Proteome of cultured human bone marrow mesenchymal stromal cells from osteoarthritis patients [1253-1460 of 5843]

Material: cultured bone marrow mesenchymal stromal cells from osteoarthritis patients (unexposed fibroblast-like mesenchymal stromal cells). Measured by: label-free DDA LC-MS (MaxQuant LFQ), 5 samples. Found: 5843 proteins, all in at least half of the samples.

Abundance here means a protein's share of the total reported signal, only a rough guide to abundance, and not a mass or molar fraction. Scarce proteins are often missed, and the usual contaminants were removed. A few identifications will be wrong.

| gene | protein name | amount (ppm) | detected in |
| --- | --- | --- | --- |
| POGLUT3 | Protein O-glucosyltransferase 3 | 99 | 5/5 |
| COPS3 | COP9 signalosome complex subunit 3 | 99 | 5/5 |
| SACM1L | Phosphatidylinositol-3-phosphatase SAC1 | 99 | 5/5 |
| FABP5 | Fatty acid-binding protein 5 | 99 | 5/5 |
| STK24 | Serine/threonine-protein kinase 24 | 98 | 5/5 |
| UQCRFS1/UQCRFS1P1 | Cytochrome b-c1 complex subunit Rieske, mitochondrial | 98 | 5/5 |
| ALYREF | THO complex subunit 4 | 98 | 5/5 |
| SEC16A | Protein transport protein Sec16A | 98 | 5/5 |
| RECQL | ATP-dependent DNA helicase Q1 | 98 | 5/5 |
| NIPSNAP3A | Protein NipSnap homolog 3A | 98 | 5/5 |
| GPNMB | Transmembrane glycoprotein NMB | 98 | 5/5 |
| TMEM119 | Transmembrane protein 119 | 98 | 5/5 |
| ZC3HAV1 | Zinc finger CCCH-type antiviral protein 1 | 98 | 5/5 |
| EPN1 | Epsin-1 | 98 | 5/5 |
| TYMP | Thymidine phosphorylase | 97 | 5/5 |
| AHSA1 | Activator of 90 kDa heat shock protein ATPase homolog 1 | 97 | 5/5 |
| PUS7 | Pseudouridylate synthase 7 homolog | 97 | 5/5 |
| UROD | Uroporphyrinogen decarboxylase | 97 | 5/5 |
| EIF3G | Eukaryotic translation initiation factor 3 subunit G | 97 | 5/5 |
| PSMA4 | Proteasome subunit alpha type-4 | 97 | 5/5 |
| UBE2Z | Ubiquitin-conjugating enzyme E2 Z | 97 | 5/5 |
| POFUT1 | GDP-fucose protein O-fucosyltransferase 1 | 97 | 5/5 |
| CLINT1 | Clathrin interactor 1 | 97 | 5/5 |
| SF3B3 | Splicing factor 3B subunit 3 | 97 | 5/5 |
| RAB11FIP1 | Rab11 family-interacting protein 1 | 97 | 5/5 |
| SEC24A | Protein transport protein Sec24A | 96 | 5/5 |
| SLK | STE20-like serine/threonine-protein kinase | 96 | 5/5 |
| MRPL17 | Large ribosomal subunit protein bL17m | 96 | 5/5 |
| PPP2R5D | Serine/threonine-protein phosphatase 2A 56 kDa regulatory subunit delta isoform | 96 | 5/5 |
| LY75/CD302 | Lymphocyte antigen 75 | 96 | 5/5 |
| PPME1 | Protein phosphatase methylesterase 1 | 96 | 5/5 |
| KPNA3 | Importin subunit alpha-4 | 95 | 5/5 |
| GPX1 | Glutathione peroxidase 1 | 95 | 5/5 |
| H2AZ2/H2AZ1 | Histone H2A.V | 95 | 5/5 |
| RSL1D1 | Ribosomal L1 domain-containing protein 1 | 95 | 5/5 |
| GALNT2 | Polypeptide N-acetylgalactosaminyltransferase 2 | 95 | 5/5 |
| EIF2A | Eukaryotic translation initiation factor 2A | 95 | 5/5 |
| TIPRL | TIP41-like protein | 95 | 5/5 |
| GMPPB | Mannose-1-phosphate guanylyltransferase catalytic subunit beta | 95 | 5/5 |
| EIF1AX | Eukaryotic translation initiation factor 1A, X-chromosomal | 95 | 5/5 |
| FDPS | Farnesyl pyrophosphate synthase | 94 | 5/5 |
| LRPAP1 | Alpha-2-macroglobulin receptor-associated protein | 94 | 5/5 |
| MEMO1 | Protein MEMO1 | 94 | 5/5 |
| ABHD14B | Putative protein-lysine deacylase ABHD14B | 94 | 5/5 |
| PDXDC1 | Pyridoxal-dependent decarboxylase domain-containing protein 1 | 94 | 5/5 |
| GBP1 | Guanylate-binding protein 1 | 94 | 5/5 |
| CACNA2D1 | Voltage-dependent calcium channel subunit alpha-2/delta-1 | 94 | 5/5 |
| ATP5PF | ATP synthase peripheral stalk subunit F6, mitochondrial | 94 | 5/5 |
| PAXX | Protein PAXX | 94 | 5/5 |
| DDRGK1 | DDRGK domain-containing protein 1 | 94 | 5/5 |
| SNTB1 | Beta-1-syntrophin | 94 | 5/5 |
| SCYL1 | N-terminal kinase-like protein | 93 | 5/5 |
| TRIOBP | TRIO and F-actin-binding protein | 93 | 5/5 |
| CUL4B | Cullin-4B | 93 | 5/5 |
| AP3M1 | AP-3 complex subunit mu-1 | 93 | 5/5 |
| SUN1 | SUN domain-containing protein 1 | 93 | 5/5 |
| SH3KBP1 | SH3 domain-containing kinase-binding protein 1 | 93 | 5/5 |
| DYSF | Dysferlin | 92 | 5/5 |
| SRSF7 | Serine/arginine-rich splicing factor 7 | 92 | 5/5 |
| LAMTOR1 | Ragulator complex protein LAMTOR1 | 92 | 5/5 |
| TGFBI | Transforming growth factor-beta-induced protein ig-h3 | 92 | 5/5 |
| PTPN23 | Tyrosine-protein phosphatase non-receptor type 23 | 92 | 5/5 |
| ARHGAP17 | Rho GTPase-activating protein 17 | 92 | 5/5 |
| FLOT2 | Flotillin-2 | 92 | 5/5 |
| NT5C2 | Cytosolic purine 5'-nucleotidase | 92 | 5/5 |
| OPA1 | Dynamin-like GTPase OPA1, mitochondrial | 92 | 5/5 |
| UBXN1 | UBX domain-containing protein 1 | 92 | 5/5 |
| SUCLA2 | Succinate--CoA ligase [ADP-forming] subunit beta, mitochondrial | 92 | 5/5 |
| VAPB | Vesicle-associated membrane protein-associated protein B/C | 91 | 5/5 |
| TECR | Very-long-chain enoyl-CoA reductase | 91 | 5/5 |
| SAE1 | SUMO-activating enzyme subunit 1 | 91 | 5/5 |
| RPS24 | Small ribosomal subunit protein eS24 | 91 | 5/5 |
| HNRNPH3 | Heterogeneous nuclear ribonucleoprotein H3 | 91 | 5/5 |
| CSNK2B | Casein kinase II subunit beta | 91 | 5/5 |
| THRAP3 | Thyroid hormone receptor-associated protein 3 | 90 | 5/5 |
| G3BP2 | Ras GTPase-activating protein-binding protein 2 | 90 | 5/5 |
| EHD4 | EH domain-containing protein 4 | 90 | 5/5 |
| STXBP1 | Syntaxin-binding protein 1 | 90 | 5/5 |
| PAIP1 | Polyadenylate-binding protein-interacting protein 1 | 90 | 5/5 |
| ACP2 | Lysosomal acid phosphatase | 90 | 5/5 |
| DKC1 | H/ACA ribonucleoprotein complex subunit DKC1 | 90 | 5/5 |
| RPL38 | Large ribosomal subunit protein eL38 | 90 | 5/5 |
| PI4KA | Phosphatidylinositol 4-kinase alpha | 90 | 5/5 |
| PSPH | Phosphoserine phosphatase | 89 | 5/5 |
| RAB21 | Ras-related protein Rab-21 | 89 | 5/5 |
| STAU1 | Double-stranded RNA-binding protein Staufen homolog 1 | 89 | 5/5 |
| PAFAH1B2 | Platelet-activating factor acetylhydrolase IB subunit alpha2 | 89 | 5/5 |
| IDUA | Alpha-L-iduronidase | 89 | 5/5 |
| UBE2K | Ubiquitin-conjugating enzyme E2 K | 89 | 5/5 |
| PMM2 | Phosphomannomutase 2 | 89 | 5/5 |
| EMC1 | ER membrane protein complex subunit 1 | 89 | 5/5 |
| TM9SF3 | Transmembrane 9 superfamily member 3 | 89 | 5/5 |
| RPL30 | Large ribosomal subunit protein eL30 | 89 | 5/5 |
| MAN2B1 | Lysosomal alpha-mannosidase | 89 | 5/5 |
| CRIP1 | Cysteine-rich protein 1 | 89 | 5/5 |
| ALAD | Delta-aminolevulinic acid dehydratase | 88 | 5/5 |
| SPR | Sepiapterin reductase | 88 | 5/5 |
| GRSF1 | G-rich sequence factor 1 | 88 | 5/5 |
| CSNK2A1/CSNK2A3 | Casein kinase II subunit alpha | 88 | 5/5 |
| PDHA1 | Pyruvate dehydrogenase E1 component subunit alpha, somatic form, mitochondrial | 88 | 5/5 |
| NDUFS3 | NADH dehydrogenase [ubiquinone] iron-sulfur protein 3, mitochondrial | 88 | 5/5 |
| MMP14 | Matrix metalloproteinase-14 | 87 | 5/5 |
| PTTG1IP | Pituitary tumor-transforming gene 1 protein-interacting protein | 87 | 5/5 |
| EPS15L1 | Epidermal growth factor receptor substrate 15-like 1 | 87 | 5/5 |
| EIF1 | Eukaryotic translation initiation factor 1 | 87 | 5/5 |
| RANGAP1 | Ran GTPase-activating protein 1 | 87 | 5/5 |
| KPNA4 | Importin subunit alpha-3 | 87 | 5/5 |
| LUZP1 | Leucine zipper protein 1 | 87 | 5/5 |
| RPS23 | Small ribosomal subunit protein uS12 | 87 | 5/5 |
| OGA | Protein O-GlcNAcase | 87 | 5/5 |
| FECH | Ferrochelatase, mitochondrial | 86 | 5/5 |
| PRKAA1 | 5'-AMP-activated protein kinase catalytic subunit alpha-1 | 86 | 5/5 |
| GMPPA | Mannose-1-phosphate guanylyltransferase regulatory subunit alpha | 86 | 5/5 |
| STAM | Signal transducing adapter molecule 1 | 86 | 5/5 |
| DNAJA1 | DnaJ homolog subfamily A member 1 | 86 | 5/5 |
| ITGA3 | Integrin alpha-3 | 86 | 5/5 |
| TVP23C | Golgi apparatus membrane protein TVP23 homolog C | 86 | 5/5 |
| HSBP1 | Heat shock factor-binding protein 1 | 86 | 5/5 |
| TRAP1 | Heat shock protein 75 kDa, mitochondrial | 86 | 5/5 |
| PARP4 | Protein mono-ADP-ribosyltransferase PARP4 | 86 | 5/5 |
| EPDR1 | Mammalian ependymin-related protein 1 | 86 | 5/5 |
| NENF | Neudesin | 86 | 5/5 |
| FKBP11 | Peptidyl-prolyl cis-trans isomerase FKBP11 | 86 | 5/5 |
| EIF4G3 | Eukaryotic translation initiation factor 4 gamma 3 | 85 | 5/5 |
| CYCS | Cytochrome c | 85 | 5/5 |
| CHCHD3 | MICOS complex subunit MIC19 | 85 | 5/5 |
| CCAR1 | Cell division cycle and apoptosis regulator protein 1 | 85 | 5/5 |
| PRCP | Lysosomal Pro-X carboxypeptidase | 85 | 5/5 |
| TOR1AIP2 | Torsin-1A-interacting protein 2 | 85 | 5/5 |
| SSR4 | Translocon-associated protein subunit delta | 85 | 5/5 |
| SRP14 | Signal recognition particle 14 kDa protein | 84 | 5/5 |
| MAGED2 | Melanoma-associated antigen D2 | 84 | 5/5 |
| PPP1CB | Serine/threonine-protein phosphatase PP1-beta catalytic subunit | 84 | 5/5 |
| GMFB | Glia maturation factor beta | 84 | 5/5 |
| STIM1 | Stromal interaction molecule 1 | 83 | 5/5 |
| GRPEL1 | GrpE protein homolog 1, mitochondrial | 83 | 5/5 |
| RPL39P5/RPL39 | Putative ribosomal protein eL39-like 5 | 83 | 5/5 |
| HNRNPF | Heterogeneous nuclear ribonucleoprotein F | 83 | 5/5 |
| CUL3 | Cullin-3 | 83 | 5/5 |
| NUDT5 | ADP-sugar pyrophosphatase | 83 | 5/5 |
| CZIB | CXXC motif containing zinc binding protein | 83 | 5/5 |
| SET | Protein SET | 83 | 5/5 |
| IER3IP1 | Immediate early response 3-interacting protein 1 | 83 | 5/5 |
| ALDH1L1 | Cytosolic 10-formyltetrahydrofolate dehydrogenase | 82 | 5/5 |
| FXR1 | RNA-binding protein FXR1 | 82 | 5/5 |
| MYDGF | Myeloid-derived growth factor | 82 | 5/5 |
| RTCA | RNA 3'-terminal phosphate cyclase | 82 | 5/5 |
| VPS13C | Intermembrane lipid transfer protein VPS13C | 82 | 5/5 |
| TNC | Tenascin | 82 | 5/5 |
| ALDH4A1 | Delta-1-pyrroline-5-carboxylate dehydrogenase, mitochondrial | 82 | 5/5 |
| BPGM | Bisphosphoglycerate mutase | 82 | 5/5 |
| EIF3H | Eukaryotic translation initiation factor 3 subunit H | 82 | 5/5 |
| TP53BP1 | TP53-binding protein 1 | 82 | 5/5 |
| ARF5 | ADP-ribosylation factor 5 | 82 | 5/5 |
| PFAS | Phosphoribosylformylglycinamidine synthase | 81 | 5/5 |
| PFN2 | Profilin-2 | 81 | 5/5 |
| DNPEP | Aspartyl aminopeptidase | 81 | 5/5 |
| GTF2I | General transcription factor II-I | 81 | 5/5 |
| WASHC5 | WASH complex subunit 5 | 81 | 5/5 |
| CYC1 | Cytochrome c1, heme protein, mitochondrial | 81 | 5/5 |
| CROCC | Rootletin | 81 | 5/5 |
| SNRNP70 | U1 small nuclear ribonucleoprotein 70 kDa | 81 | 5/5 |
| SEC24B | Protein transport protein Sec24B | 81 | 5/5 |
| YKT6 | Synaptobrevin homolog YKT6 | 81 | 5/5 |
| FBL | rRNA 2'-O-methyltransferase fibrillarin | 81 | 5/5 |
| EXOC4 | Exocyst complex component 4 | 80 | 5/5 |
| COPS8 | COP9 signalosome complex subunit 8 | 80 | 5/5 |
| RIC8A | Chaperone Ric-8A | 80 | 5/5 |
| PITPNA | Phosphatidylinositol transfer protein alpha isoform | 80 | 5/5 |
| GPX7 | Glutathione peroxidase 7 | 79 | 5/5 |
| UNC5B | Netrin receptor UNC5B | 79 | 5/5 |
| NDUFA9 | NADH dehydrogenase [ubiquinone] 1 alpha subcomplex subunit 9, mitochondrial | 79 | 5/5 |
| PPIH | Peptidyl-prolyl cis-trans isomerase H | 79 | 5/5 |
| LSS | Lanosterol synthase | 79 | 5/5 |
| SNTB2 | Beta-2-syntrophin | 79 | 5/5 |
| ELAVL1 | ELAV-like protein 1 | 79 | 5/5 |
| FKBP4 | Peptidyl-prolyl cis-trans isomerase FKBP4 | 79 | 5/5 |
| ARL8B | ADP-ribosylation factor-like protein 8B | 79 | 5/5 |
| ACAT2 | Acetyl-CoA acetyltransferase, cytosolic | 79 | 5/5 |
| NEK9 | Serine/threonine-protein kinase Nek9 | 79 | 5/5 |
| CCAR2 | Cell cycle and apoptosis regulator protein 2 | 79 | 5/5 |
| STAT2 | Signal transducer and activator of transcription 2 | 79 | 5/5 |
| POR | NADPH--cytochrome P450 reductase | 79 | 5/5 |
| TAF15 | TATA-binding protein-associated factor 2N | 79 | 5/5 |
| DDX19A | ATP-dependent RNA helicase DDX19A | 78 | 5/5 |
| TICAM2/TMED7 | TIR domain-containing adapter molecule 2 | 78 | 5/5 |
| EIF4A2 | Eukaryotic initiation factor 4A-II | 78 | 5/5 |
| ALDH6A1 | Methylmalonate-semialdehyde/malonate-semialdehyde dehydrogenase [acylating], mitochondrial | 78 | 5/5 |
| SLC25A1 | Tricarboxylate transport protein, mitochondrial | 78 | 5/5 |
| MRPL49 | Large ribosomal subunit protein mL49 | 78 | 5/5 |
| EDF1 | Endothelial differentiation-related factor 1 | 78 | 5/5 |
| MPI | Mannose-6-phosphate isomerase | 78 | 5/5 |
| SLC25A11 | Mitochondrial 2-oxoglutarate/malate carrier protein | 78 | 5/5 |
| TM9SF2 | Transmembrane 9 superfamily member 2 | 78 | 5/5 |
| BLMH | Bleomycin hydrolase | 77 | 5/5 |
| KPNA1 | Importin subunit alpha-5 | 77 | 5/5 |
| CD151 | CD151 antigen | 77 | 5/5 |
| ETHE1 | Persulfide dioxygenase ETHE1, mitochondrial | 77 | 5/5 |
| CNGB3 | Cyclic nucleotide gated channel subunit beta 3 | 77 | 4/5 |
| ADRM1 | Proteasomal ubiquitin receptor ADRM1 | 77 | 5/5 |
| CUL5 | Cullin-5 | 77 | 5/5 |
| HPRT1 | Hypoxanthine-guanine phosphoribosyltransferase | 77 | 5/5 |
| NT5C | 5'(3')-deoxyribonucleotidase, cytosolic type | 77 | 5/5 |
| FAHD1 | Oxaloacetate tautomerase FAHD1, mitochondrial | 77 | 5/5 |
| HACD3 | Very-long-chain (3R)-3-hydroxyacyl-CoA dehydratase 3 | 76 | 5/5 |
| ANK2 | Ankyrin 2 | 76 | 5/5 |
| ABCF2 | ATP-binding cassette sub-family F member 2 | 76 | 5/5 |
| MCAM | Cell surface glycoprotein MUC18 | 76 | 5/5 |